Title: Pseudomonas putida Uncharacterized protein (PP_1879)

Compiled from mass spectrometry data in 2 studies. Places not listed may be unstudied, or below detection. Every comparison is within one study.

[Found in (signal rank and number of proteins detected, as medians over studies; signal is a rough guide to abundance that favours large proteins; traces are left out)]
  cultured cells [rank 2000 of 3700 (1 study)]

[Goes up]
  24 h vs 8 h in tubes [Pseudomonas putida KT2440 engineered strain 2595]: 2.2-fold (n=3)
  48 h vs 8 h in tubes [Pseudomonas putida KT2440 engineered strain 2595]: 5.3-fold (n=3)